== Proteins in conditioned medium of human monocyte-derived M1-like macrophages 1 h after in vitro ischemia/reperfusion (rows 1–309 of 927) ==

Macrophages were derived from blood CD14+ monocytes of healthy donors, polarised towards an M1-like state and transfected with a non-targeting control siRNA. They then went through a cold ischemia step in a preservation solution, followed by reperfusion in serum-containing growth medium. The medium was collected after 1 h of reperfusion and its proteins were measured.

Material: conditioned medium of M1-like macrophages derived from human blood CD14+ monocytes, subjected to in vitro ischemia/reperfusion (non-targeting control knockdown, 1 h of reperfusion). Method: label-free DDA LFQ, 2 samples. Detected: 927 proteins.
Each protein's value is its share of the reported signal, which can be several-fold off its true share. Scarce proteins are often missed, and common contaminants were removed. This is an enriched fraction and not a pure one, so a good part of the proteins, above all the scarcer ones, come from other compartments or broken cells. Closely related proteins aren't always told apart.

gene	protein	amount (%)	detected_in	annotated_in
ACTB	Actin, cytoplasmic 1	6.3	2/2	cytoplasm and cytoskeleton
TMSB4X	Thymosin beta-4	2.8	2/2	cytoplasm and cytoskeleton
TXN	Thioredoxin	2.8	2/2	nucleus and cytoplasm
CSTB	Cystatin-B	2.3	2/2	cytoplasm and nucleus
ACTA1/ACTC1/ACTG2/…	Actin, alpha skeletal muscle	2.2	2/2	cytoplasm and cytoskeleton
GRB2	Growth factor receptor-bound protein 2	1.5	2/2	nucleus and cytoplasm
VIM	Vimentin	1.4	2/2	cytoplasm and cytoskeleton
FBP1	Fructose-1,6-bisphosphatase 1	1.2	2/2	
LCP1	Plastin-2	1.2	2/2	cytoplasm and cytoskeleton
SH3BGRL3	SH3 domain-binding glutamic acid-rich-like protein 3	1.1	2/2	cytoplasm and cytosol
PKM	Pyruvate kinase PKM	1.1	2/2	cytoplasm and nucleus
S100A6	Protein S100-A6	1	2/2	nucleus and cytoplasm
ANXA5	Annexin A5	1	2/2	
PGD	6-phosphogluconate dehydrogenase, decarboxylating	1	2/2	cytoplasm
CFL1	Cofilin-1	0.97	2/2	nucleus and cytoplasm
ANXA2/ANXA2P2	Annexin A2	0.94	2/2	secreted and extracellular space
ENO1	Alpha-enolase	0.93	2/2	cytoplasm and cell membrane
PPIA	Peptidyl-prolyl cis-trans isomerase A	0.9	2/2	cytoplasm and secreted
ALDOA	Fructose-bisphosphate aldolase A	0.88	2/2	cytoplasm and myofibril
TPI1	Triosephosphate isomerase	0.83	2/2	cytoplasm
PRDX1	Peroxiredoxin-1	0.82	2/2	cytoplasm and melanosome
GSN	Gelsolin	0.78	2/2	cytoplasm and cytoskeleton
PFN1	Profilin-1	0.76	2/2	cytoplasm and cytoskeleton
YWHAZ	14-3-3 protein zeta/delta	0.71	2/2	cytoplasm and melanosome
CALM3/CALM2/CALM1	Calmodulin-3	0.7	2/2	cytoplasm and cytoskeleton
S100A11	Protein S100-A11	0.65	2/2	cytoplasm and nucleus
GAPDH	Glyceraldehyde-3-phosphate dehydrogenase	0.65	2/2	cytoplasm and cytosol
CAPG	Macrophage-capping protein	0.64	2/2	nucleus and cytoplasm
PGK1	Phosphoglycerate kinase 1	0.63	2/2	cytoplasm and cytosol
MSN	Moesin	0.59	2/2	cell membrane and cytoplasm
CD44	CD44 antigen	0.54	2/2	cell membrane and cell projection
TALDO1	Transaldolase	0.49	2/2	nucleus and cytoplasm
RPS27A/UBC	Ubiquitin-ribosomal protein eS31 fusion protein	0.48	2/2	cytoplasm and nucleus
HSPA8	Heat shock cognate 71 kDa protein	0.47	2/2	cytoplasm and melanosome
TPM3	Tropomyosin alpha-3 chain	0.46	2/2	cytoplasm and cytoskeleton
S100A9	Protein S100-A9	0.43	2/2	secreted and cytoplasm
CA2	Carbonic anhydrase 2	0.42	2/2	cytoplasm and cell membrane
B2M	Beta-2-microglobulin	0.41	2/2	secreted and cell surface
CTSS	Cathepsin S	0.41	2/2	lysosome and secreted
GPI	Glucose-6-phosphate isomerase	0.41	2/2	cytoplasm and secreted
PGAM1	Phosphoglycerate mutase 1	0.4	2/2	
YWHAG	14-3-3 protein gamma	0.39	2/2	cytoplasm and cytosol
HSP90AB1	Heat shock protein HSP 90-beta	0.39	2/2	cytoplasm and melanosome
LGALS1	Galectin-1	0.38	2/2	secreted and extracellular space
MYL6	Myosin light polypeptide 6	0.38	2/2	
G6PD	Glucose-6-phosphate 1-dehydrogenase	0.37	2/2	cytoplasm and cytosol
FLNA	Filamin-A	0.35	2/2	cytoplasm and cell cortex
CTSB	Cathepsin B	0.35	2/2	lysosome and melanosome
EEF1A1P5/EEF1A1	Putative elongation factor 1-alpha-like 3	0.35	2/2	cytoplasm
PTMA	Prothymosin alpha	0.34	2/2	nucleus
WARS1	Tryptophan--tRNA ligase, cytoplasmic	0.33	2/2	cytoplasm
ACTN1	Alpha-actinin-1	0.31	2/2	cytoplasm and cytoskeleton
ARPC4	Actin-related protein 2/3 complex subunit 4	0.31	2/2	cytoplasm and cytoskeleton
SERPING1	Plasma protease C1 inhibitor	0.3	2/2	secreted
LRG1	Leucine-rich alpha-2-glycoprotein	0.29	2/2	secreted
MDH1	Malate dehydrogenase, cytoplasmic	0.28	2/2	cytoplasm and cytosol
DBI	Acyl-CoA-binding protein	0.28	2/2	endoplasmic reticulum and Golgi
PSAP	Prosaposin	0.28	2/2	lysosome and secreted
FABP5	Fatty acid-binding protein 5	0.28	2/2	cytoplasm and nucleus
KYNU	Kynureninase	0.28	2/2	cytoplasm and cytosol
SOD2	Superoxide dismutase [Mn], mitochondrial	0.28	2/2	mitochondrion
TKT	Transketolase	0.27	2/2	
GNAI2	Guanine nucleotide-binding protein G(i) subunit alpha-2	0.27	2/2	cytoplasm and cytoskeleton
CALR	Calreticulin	0.27	2/2	endoplasmic reticulum and cytoplasm
LGALS3	Galectin-3	0.26	2/2	cytoplasm and nucleus
TUBA1B	Tubulin alpha-1B chain	0.23	2/2	cytoplasm and cytoskeleton
YWHAB	14-3-3 protein beta/alpha	0.22	2/2	cytoplasm and melanosome
IDH1	Isocitrate dehydrogenase [NADP] cytoplasmic	0.22	2/2	cytoplasm and cytosol
HK3	Hexokinase-3	0.21	2/2	
TXNRD1	Thioredoxin reductase 1, cytoplasmic	0.21	2/2	cytoplasm and nucleus
HSP90AA1	Heat shock protein HSP 90-alpha	0.21	2/2	nucleus and cytoplasm
S100A8	Protein S100-A8	0.21	2/2	secreted and cytoplasm
MYH9	Myosin-9	0.21	2/2	cytoplasm and cytoskeleton
MMP9	Matrix metalloproteinase-9	0.21	2/2	secreted and extracellular space
MT2A/MT1M/MT1X/…	Metallothionein-2	0.2	1/2	
YWHAE	14-3-3 protein epsilon	0.2	2/2	nucleus and cytoplasm
COTL1	Coactosin-like protein	0.2	2/2	cytoplasm and cytoskeleton
PGLYRP2	N-acetylmuramoyl-L-alanine amidase	0.2	2/2	secreted and membrane
LAP3	Cytosol aminopeptidase	0.2	2/2	cytoplasm
ARHGDIB	Rho GDP-dissociation inhibitor 2	0.19	2/2	cytoplasm and cytosol
HLA-B	HLA class I histocompatibility antigen, B alpha chain	0.19	2/2	cell membrane and endoplasmic reticulum
TYMP	Thymidine phosphorylase	0.19	2/2	
SH3BGRL	Adapter SH3BGRL	0.18	2/2	cytoplasm and cytosol
WDR1	WD repeat-containing protein 1	0.18	2/2	cytoplasm and cytoskeleton
IFI30	Gamma-interferon-inducible lysosomal thiol reductase	0.18	2/2	secreted and lysosome
GPNMB	Transmembrane glycoprotein NMB	0.17	2/2	cell membrane and melanosome membrane
LSP1	Lymphocyte-specific protein 1	0.17	2/2	cell membrane
CRABP2	Cellular retinoic acid-binding protein 2	0.17	2/2	cytoplasm and endoplasmic reticulum
LDHA	L-lactate dehydrogenase A chain	0.17	2/2	cytoplasm
IQGAP1	Ras GTPase-activating-like protein IQGAP1	0.16	2/2	cell membrane and nucleus
IL1RN	Interleukin-1 receptor antagonist protein	0.16	2/2	secreted and cytoplasm
AKR1B1	Aldo-keto reductase family 1 member B1	0.16	2/2	cytoplasm
PSMA5	Proteasome subunit alpha type-5	0.16	2/2	cytoplasm and nucleus
ARPC5	Actin-related protein 2/3 complex subunit 5	0.15	2/2	cytoplasm and cytoskeleton
EEF2	Elongation factor 2	0.15	2/2	cytoplasm and nucleus
TUBB	Tubulin beta chain	0.15	2/2	cytoplasm and cytoskeleton
ARPC3	Actin-related protein 2/3 complex subunit 3	0.15	2/2	cytoplasm and cytoskeleton
ARPC2	Actin-related protein 2/3 complex subunit 2	0.15	2/2	cytoplasm and cytoskeleton
GSTO1	Glutathione S-transferase omega-1	0.15	2/2	cytoplasm and cytosol
GDI2	Rab GDP dissociation inhibitor beta	0.15	2/2	cytoplasm and membrane
GNB1	Guanine nucleotide-binding protein G(I)/G(S)/G(T) subunit beta-1	0.15	2/2	
CLTC	Clathrin heavy chain 1	0.14	2/2	cytoplasmic vesicle membrane and membrane
TGM2	Protein-glutamine gamma-glutamyltransferase 2	0.14	2/2	cytoplasm and cytosol
ARPC1B	Actin-related protein 2/3 complex subunit 1B	0.14	2/2	cytoplasm and cytoskeleton
ACTR3	Actin-related protein 3	0.14	2/2	cytoplasm and cytoskeleton
ARHGAP25	Rho GTPase-activating protein 25	0.14	1/2	
TPM4	Tropomyosin alpha-4 chain	0.14	2/2	cytoplasm and cytoskeleton
CAP1	Adenylyl cyclase-associated protein 1	0.14	2/2	cell membrane
CAPZA1	F-actin-capping protein subunit alpha-1	0.14	2/2	cytoplasm and cytoskeleton
TUBB4B	Tubulin beta-4B chain	0.14	2/2	cytoplasm and cytoskeleton
HLA-A	HLA class I histocompatibility antigen, A alpha chain	0.13	2/2	cell membrane and endoplasmic reticulum
BNIP5	Protein BNIP5	0.13	2/2	
LDHB	L-lactate dehydrogenase B chain	0.13	2/2	cytoplasm and mitochondrion
P4HB	Protein disulfide-isomerase	0.13	2/2	endoplasmic reticulum and melanosome
LTA4H	Leukotriene A-4 hydrolase	0.13	2/2	cytoplasm
TAGLN2	Transgelin-2	0.12	2/2	
AKR1A1	Aldo-keto reductase family 1 member A1	0.12	2/2	cytoplasm and cytosol
OSTF1	Osteoclast-stimulating factor 1	0.12	2/2	cytoplasm
RAP1B/RAP1BL	Ras-related protein Rap-1b	0.12	2/2	cell membrane and cytoplasm
GSR	Glutathione reductase, mitochondrial	0.12	2/2	mitochondrion and cytoplasm
HLA-DRA	HLA class II histocompatibility antigen, DR alpha chain	0.12	2/2	cell membrane and endoplasmic reticulum
CHI3L1	Chitinase-3-like protein 1	0.12	2/2	secreted and extracellular space
VCP	Transitional endoplasmic reticulum ATPase	0.12	2/2	cytoplasm and cytosol
CLIC1	Chloride intracellular channel protein 1	0.12	2/2	nucleus and cytoplasm
PARK7	Parkinson disease protein 7	0.12	2/2	cell membrane and cytoplasm
ARHGDIA	Rho GDP-dissociation inhibitor 1	0.12	2/2	cytoplasm
LYZ	Lysozyme C	0.12	2/2	secreted
GSTP1	Glutathione S-transferase P	0.12	2/2	cytoplasm and mitochondrion
HLA-DRB1	HLA class II histocompatibility antigen, DRB1 beta chain	0.12	2/2	cell membrane and endoplasmic reticulum
CORO1C	Coronin-1C	0.11	2/2	cell membrane and cell projection
S100A4	Protein S100-A4	0.11	2/2	secreted and nucleus
COPA	Coatomer subunit alpha	0.11	2/2	cytoplasm and Golgi
PSMA6	Proteasome subunit alpha type-6	0.11	2/2	cytoplasm and nucleus
ITGB2	Integrin beta-2	0.11	2/2	cell membrane and membrane raft
SERPINB1	Leukocyte elastase inhibitor	0.11	2/2	secreted and cytoplasm
HSPA1B/HSPA1A	Heat shock 70 kDa protein 1B	0.11	2/2	cytoplasm and cytoskeleton
STIP1	Stress-induced-phosphoprotein 1	0.11	2/2	cytoplasm and nucleus
FERMT3	Fermitin family homolog 3	0.11	2/2	cell projection and podosome
ITGAX	Integrin alpha-X	0.1	2/2	membrane
ACTR2	Actin-related protein 2	0.1	2/2	cytoplasm and cytoskeleton
ANXA1	Annexin A1	0.1	2/2	nucleus and cytoplasm
FSCN1	Fascin	0.1	2/2	cytoplasm and cytosol
MDH2	Malate dehydrogenase, mitochondrial	0.1	2/2	mitochondrion
ACTN4	Alpha-actinin-4	0.1	2/2	nucleus and cytoplasm
APOD	Apolipoprotein D	0.1	2/2	secreted
SET/SETSIP	Protein SET	0.099	2/2	cytoplasm and cytosol
MVP	Major vault protein	0.099	2/2	cytoplasm and nucleus
FMNL1	Formin-like protein 1	0.099	2/2	cytoplasm and cell membrane
GM2A	Ganglioside GM2 activator	0.098	2/2	lysosome
TPT1	Translationally-controlled tumor protein	0.098	2/2	cytoplasm
PSMA3	Proteasome subunit alpha type-3	0.098	2/2	cytoplasm and nucleus
YWHAQ	14-3-3 protein theta	0.098	2/2	cytoplasm
HNRNPA2B1	Heterogeneous nuclear ribonucleoproteins A2/B1	0.097	2/2	nucleus and nucleoplasm
PSME2	Proteasome activator complex subunit 2	0.097	2/2	
PLEK	Pleckstrin	0.096	2/2	
ANPEP	Aminopeptidase N	0.095	2/2	cell membrane
NME2/NME2P1	Nucleoside diphosphate kinase B	0.094	2/2	cytoplasm and cell projection
ATP1A1	Sodium/potassium-transporting ATPase subunit alpha-1	0.094	2/2	cell membrane and basolateral cell membrane
RPL21	Large ribosomal subunit protein eL21	0.093	2/2	cytoplasm and cytosol
H2BC13/H2BC15/H2BC18/…	Histone H2B type 1-L	0.091	2/2	nucleus and chromosome
BCHE	Cholinesterase	0.091	2/2	secreted
EIF4A1	Eukaryotic initiation factor 4A-I	0.091	2/2	cytoplasm and perinuclear region
ATP6V1A	V-type proton ATPase catalytic subunit A	0.09	2/2	cytoplasm and cytosol
RPLP2	Large ribosomal subunit protein P2	0.089	2/2	
CTSZ	Cathepsin Z	0.088	2/2	lysosome
AHNAK	Neuroblast differentiation-associated protein AHNAK	0.088	2/2	nucleus
LASP1	LIM and SH3 domain protein 1	0.087	2/2	cytoplasm and cell cortex
CD9	CD9 antigen	0.086	2/2	cell membrane and membrane
CAPZB	F-actin-capping protein subunit beta	0.086	2/2	cytoplasm and cytoskeleton
S100A10	Protein S100-A10	0.083	2/2	
SIRPA/SIRPB1	Tyrosine-protein phosphatase non-receptor type substrate 1	0.083	2/2	membrane
PEBP1	Phosphatidylethanolamine-binding protein 1	0.083	2/2	cytoplasm
TLN1	Talin-1	0.082	2/2	cell projection and ruffle membrane
CLIC4	Chloride intracellular channel protein 4	0.082	2/2	cytoplasm and cytoskeleton
FABP3	Fatty acid-binding protein, heart	0.081	2/2	cytoplasm
FKBP1A	Peptidyl-prolyl cis-trans isomerase FKBP1A	0.081	2/2	cytoplasm and cytosol
PDXK	Pyridoxal kinase	0.079	2/2	cytoplasm and cytosol
CKB	Creatine kinase B-type	0.079	2/2	cytoplasm and cytosol
MYL12A/MYL12B	Myosin regulatory light chain 12A	0.079	2/2	
CPPED1	Serine/threonine-protein phosphatase CPPED1	0.077	2/2	cytoplasm
YWHAH	14-3-3 protein eta	0.077	2/2	
PSMB2	Proteasome subunit beta type-2	0.076	2/2	cytoplasm and nucleus
RNH1	Ribonuclease inhibitor	0.076	2/2	cytoplasm and nucleus
HSPA5	Endoplasmic reticulum chaperone BiP	0.076	2/2	endoplasmic reticulum and melanosome
GLRX	Glutaredoxin-1	0.075	2/2	cytoplasm
CES1	Liver carboxylesterase 1	0.074	2/2	endoplasmic reticulum and cytoplasm
GNB2	Guanine nucleotide-binding protein G(I)/G(S)/G(T) subunit beta-2	0.074	2/2	cytoplasm and perinuclear region
PEPD	Xaa-Pro dipeptidase	0.073	2/2	
RPL15	Large ribosomal subunit protein eL15	0.073	2/2	cytoplasm
RPL7	Large ribosomal subunit protein uL30	0.072	2/2	cytoplasm
IQGAP2	Ras GTPase-activating-like protein IQGAP2	0.071	2/2	
TOLLIP	Toll-interacting protein	0.071	2/2	cytoplasm and endosome
PTPN6	Tyrosine-protein phosphatase non-receptor type 6	0.07	2/2	cytoplasm and nucleus
PYCARD	Apoptosis-associated speck-like protein containing a CARD	0.069	2/2	cytoplasm and inflammasome
UBA1	Ubiquitin-like modifier-activating enzyme 1	0.068	2/2	cytoplasm and mitochondrion
SPARC	SPARC	0.068	2/2	secreted and extracellular space
HNRNPA1/HNRNPA1L3/HNRNPA1L2	Heterogeneous nuclear ribonucleoprotein A1	0.067	2/2	nucleus and cytoplasm
RPS12	Small ribosomal subunit protein eS12	0.067	2/2	cytoplasm and nucleus
PSMA1	Proteasome subunit alpha type-1	0.066	2/2	cytoplasm and nucleus
CTSD	Cathepsin D	0.065	2/2	lysosome and melanosome
RPLP1	Large ribosomal subunit protein P1	0.065	2/2	
PSMB4	Proteasome subunit beta type-4	0.065	2/2	cytoplasm and nucleus
PSMA7	Proteasome subunit alpha type-7	0.065	2/2	cytoplasm and nucleus
PSMB1	Proteasome subunit beta type-1	0.065	2/2	cytoplasm and nucleus
DPYSL2	Dihydropyrimidinase-related protein 2	0.064	2/2	cytoplasm and cytosol
RPL7A	Large ribosomal subunit protein eL8	0.064	2/2	cytoplasm
RPL17	Large ribosomal subunit protein uL22	0.064	2/2	cytoplasm
CYBB	NADPH oxidase 2	0.063	2/2	cell membrane
RAC2	Ras-related C3 botulinum toxin substrate 2	0.063	2/2	cytoplasm
PSMB9	Proteasome subunit beta type-9	0.063	2/2	cytoplasm and nucleus
BSG	Basigin	0.062	2/2	melanosome and cell membrane
BASP1	Brain acid soluble protein 1	0.062	2/2	cell membrane and cell projection
ACAT2	Acetyl-CoA acetyltransferase, cytosolic	0.062	2/2	cytoplasm and cytosol
NAGK	N-acetyl-D-glucosamine kinase	0.062	2/2	
RPL14	Large ribosomal subunit protein eL14	0.061	2/2	cytoplasm
GLIPR2	Golgi-associated plant pathogenesis-related protein 1	0.061	2/2	Golgi
SLC16A3	Monocarboxylate transporter 4	0.06	2/2	cell membrane and basolateral cell membrane
RPSA	Small ribosomal subunit protein uS2	0.06	2/2	cell membrane and cytoplasm
SOD1	Superoxide dismutase [Cu-Zn]	0.06	2/2	cytoplasm and nucleus
PRDX6	Peroxiredoxin-6	0.06	2/2	cytoplasm and lysosome
RPL6	Large ribosomal subunit protein eL6	0.059	2/2	cytoplasm and cytosol
RPS2	Small ribosomal subunit protein uS5	0.059	2/2	cytoplasm and nucleus
NRP1	Neuropilin-1	0.059	2/2	secreted and mitochondrion
PNP	Purine nucleoside phosphorylase	0.059	2/2	cytoplasm
CNDP2	Cytosolic non-specific dipeptidase	0.059	2/2	cytoplasm
RPL4	Large ribosomal subunit protein uL4	0.059	2/2	cytoplasm
FASN	Fatty acid synthase	0.058	2/2	cytoplasm and melanosome
PSMB8	Proteasome subunit beta type-8	0.058	2/2	cytoplasm and nucleus
RPL27A	Large ribosomal subunit protein uL15	0.057	2/2	cytoplasm
EEF1B2	Elongation factor 1-beta	0.057	2/2	
PDIA3	Protein disulfide-isomerase A3	0.057	2/2	endoplasmic reticulum and melanosome
PGM2	Phosphopentomutase	0.057	2/2	cytoplasm and cytosol
RACK1	Small ribosomal subunit protein RACK1	0.056	2/2	cell membrane and cytoplasm
TGFBI	Transforming growth factor-beta-induced protein ig-h3	0.056	2/2	secreted and extracellular space
TFRC	Transferrin receptor protein 1	0.056	2/2	cell membrane and melanosome
KPNB1	Importin subunit beta-1	0.056	2/2	cytoplasm and nucleus
AHCY	Adenosylhomocysteinase	0.056	2/2	cytoplasm and melanosome
ATP6V1B2	V-type proton ATPase subunit B, brain isoform	0.056	2/2	apical cell membrane and melanosome
NIBAN2	Protein Niban 2	0.056	2/2	cytoplasm and cytosol
ATP6V1G1	V-type proton ATPase subunit G 1	0.055	2/2	apical cell membrane
ELOC	Elongin-C	0.055	2/2	nucleus
EEF1G	Elongation factor 1-gamma	0.055	2/2	
HSPA4	Heat shock 70 kDa protein 4	0.055	2/2	cytoplasm
RAB1A	Ras-related protein Rab-1A	0.055	2/2	Golgi and endoplasmic reticulum
PTPRC	Receptor-type tyrosine-protein phosphatase C	0.055	2/2	cell membrane and membrane raft
CD84	SLAM family member 5	0.055	2/2	cell membrane
H2AC6/H2AC11/H2AC7/…	Histone H2A type 1-C	0.055	2/2	nucleus and chromosome
ARF1/ARF3	ADP-ribosylation factor 1	0.055	2/2	Golgi and synapse
RPL31	Large ribosomal subunit protein eL31	0.054	2/2	cytoplasm
HSPB1	Heat shock protein beta-1	0.054	2/2	cytoplasm and nucleus
RPL23A	Large ribosomal subunit protein uL23	0.053	2/2	cytoplasm and nucleus
HEXB	Beta-hexosaminidase subunit beta	0.053	2/2	lysosome and cytoplasmic vesicle
CORO1A	Coronin-1A	0.053	2/2	cytoplasm and cytoskeleton
EIF5A/EIF5AL1	Eukaryotic translation initiation factor 5A-1	0.053	2/2	cytoplasm and nucleus
PSME1	Proteasome activator complex subunit 1	0.053	2/2	
ATP5F1B	ATP synthase F(1) complex subunit beta, mitochondrial	0.053	2/2	mitochondrion
HSP90B1	Endoplasmin	0.053	2/2	endoplasmic reticulum and sarcoplasmic reticulum lumen
RPS8	Small ribosomal subunit protein eS8	0.053	2/2	cytoplasm and membrane
MTPN	Myotrophin	0.053	2/2	cytoplasm and nucleus
PSMA4	Proteasome subunit alpha type-4	0.053	2/2	cytoplasm and nucleus
RPS3A	Small ribosomal subunit protein eS1	0.052	2/2	cytoplasm and nucleus
CORO1B	Coronin-1B	0.052	2/2	cytoplasm and cytoskeleton
PSMA2	Proteasome subunit alpha type-2	0.052	2/2	cytoplasm and nucleus
SPN	Leukosialin	0.052	2/2	membrane and cell projection
CBR1	Carbonyl reductase [NADPH] 1	0.051	2/2	cytoplasm
H4C1	Histone H4	0.051	2/2	nucleus and chromosome
SLC25A6/SLC25A4	ADP/ATP translocase 3	0.051	1/2	mitochondrion and membrane
PLEC	Plectin	0.051	2/2	cytoplasm and cytoskeleton
ANXA11	Annexin A11	0.051	2/2	cytoplasm and melanosome
PPIB	Peptidyl-prolyl cis-trans isomerase B	0.051	2/2	virion and endoplasmic reticulum
RAN	GTP-binding nuclear protein Ran	0.05	2/2	nucleus and cytoplasm
RPL3	Large ribosomal subunit protein uL3	0.05	2/2	nucleus and nucleolus
RPL5	Large ribosomal subunit protein uL18	0.05	2/2	cytoplasm and nucleus
ST13/ST13P5/ST13P4	Hsc70-interacting protein	0.05	2/2	cytoplasm
HNRNPK	Heterogeneous nuclear ribonucleoprotein K	0.05	2/2	cytoplasm and nucleus
RPS18	Small ribosomal subunit protein uS13	0.05	2/2	cytoplasm
C1RL	Complement C1r subcomponent-like protein	0.049	2/2	secreted
RPL19	Large ribosomal subunit protein eL19	0.049	2/2	cytoplasm
EZR	Ezrin	0.049	2/2	apical cell membrane and cell projection
CD81	CD81 antigen	0.049	2/2	cell membrane and basolateral cell membrane
PTGES3	Prostaglandin E synthase 3	0.048	2/2	cytoplasm
GMFG	Glia maturation factor gamma	0.048	2/2	
PYGL	Glycogen phosphorylase, liver form	0.048	2/2	cytoplasm and cytosol
RPL35	Large ribosomal subunit protein uL29	0.048	2/2	cytoplasm
PPP1CA	Serine/threonine-protein phosphatase PP1-alpha catalytic subunit	0.048	2/2	cytoplasm and nucleus
PPP2R1A	Serine/threonine-protein phosphatase 2A 65 kDa regulatory subunit A alpha isoform	0.048	2/2	cytoplasm and nucleus
CYRIB	CYFIP-related Rac1 interactor B	0.048	2/2	membrane and mitochondrion
NCL	Nucleolin	0.047	2/2	nucleus and nucleolus
ATOX1	Copper transport protein ATOX1	0.047	2/2	
EEF1D	Elongation factor 1-delta	0.047	2/2	nucleus
CS	Citrate synthase, mitochondrial	0.047	2/2	mitochondrion
ANXA4	Annexin A4	0.047	2/2	zymogen granule membrane
ESD	S-formylglutathione hydrolase	0.047	2/2	cytoplasm and cytoplasmic vesicle
ANP32B	Acidic leucine-rich nuclear phosphoprotein 32 family member B	0.047	2/2	nucleus and cytoplasm
RPS4X	Small ribosomal subunit protein eS4, X isoform	0.047	2/2	cytoplasm and nucleus
CLTA	Clathrin light chain A	0.047	2/2	cytoplasmic vesicle membrane and membrane
ATP6V1E1	V-type proton ATPase subunit E 1	0.046	2/2	apical cell membrane and cytoplasmic vesicle
ITGAM	Integrin alpha-M	0.046	2/2	cell membrane and membrane raft
CDC37	Hsp90 co-chaperone Cdc37	0.046	2/2	cytoplasm
ASAH1	Acid ceramidase	0.046	2/2	lysosome and secreted
RPL10A	Large ribosomal subunit protein uL1	0.046	2/2	cytoplasm
ADGRE5	Adhesion G protein-coupled receptor E5	0.045	2/2	cell membrane and secreted
GBP1	Guanylate-binding protein 1	0.045	2/2	cytoplasmic vesicle membrane and Golgi
RPL34	Large ribosomal subunit protein eL34	0.045	2/2	cytoplasm and cytosol
RPS26/RPS26P11	Small ribosomal subunit protein eS26	0.045	2/2	cytoplasm and cytosol
RPL13	Large ribosomal subunit protein eL13	0.045	2/2	cytoplasm
CCT3	T-complex protein 1 subunit gamma	0.044	2/2	cytoplasm
ACOT7	Cytosolic acyl coenzyme A thioester hydrolase	0.044	2/2	cytoplasm and cytosol
RPL24	Large ribosomal subunit protein eL24	0.044	2/2	cytoplasm

The most abundant proteins are mostly cytosolic: actin, thymosin beta-4, thioredoxin, cystatin-B, cofilin, profilin and glycolytic enzymes such as enolase, aldolase, triosephosphate isomerase and GAPDH. This points to release from stressed or damaged cells rather than classical secretion alone. The growth medium contains fetal bovine serum, so some plasma-type proteins may come from the medium rather than the macrophages. Values are each protein's share of the total measured signal in the sample, not absolute amounts.